# 3-ketoacyl-CoA thiolase B, peroxisomal (Acaa1b) in Rattus norvegicus

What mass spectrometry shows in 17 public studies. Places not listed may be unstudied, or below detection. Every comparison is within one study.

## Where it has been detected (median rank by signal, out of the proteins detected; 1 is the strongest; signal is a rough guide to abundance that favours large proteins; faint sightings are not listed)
  liver microtissues; no. 200 of 880 (1 study)
  kidney; no. 620 of 7300 (3 studies, 410 to 1100)
  kidney tubules; no. 660 of 5900 (1 study)
  PC12 cells; no. 600 of 3600 (1 study)
  heart primordium; no. 970 of 7200 (1 study)
  glomerulus; no. 980 of 6200 (1 study)
  R28 cells; no. 1000 of 4200 (1 study)
  left atrium; no. 1400 of 5600 (1 study)
  primitive heart tube; no. 1600 of 7100 (1 study)
  right atrium; no. 1400 of 5700 (1 study)
  right ventricle; no. 1400 of 5300 (1 study)
  liver; no. 1100 of 2900 (4 studies, 380 to 1700)
  left ventricle; no. 1500 of 5400 (1 study)
  heart; no. 1400 of 3300 (2 studies, 1300 to 1500)
  bone marrow mesenchymal stromal cells; no. 2700 of 7300 (1 study)
  brain; no. 2100 of 3300 (1 study)

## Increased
  high-dose disulfiram vs control diet — liver of adult male Sprague-Dawley rats fed a standard diet — quantified only in high disulfiram (n=8)
  ZSF1 obese HFpEF vs WKY control — liver of rats — 2.3× (n=5)
  2 µM tebufenpyrad (24 h) vs DMSO solvent control — primary rat hepatocytes in culture — 30× (n=3)

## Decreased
  doxorubicin vs saline — hearts of young Sprague-Dawley rats, males and females pooled — 1.7× (n=6)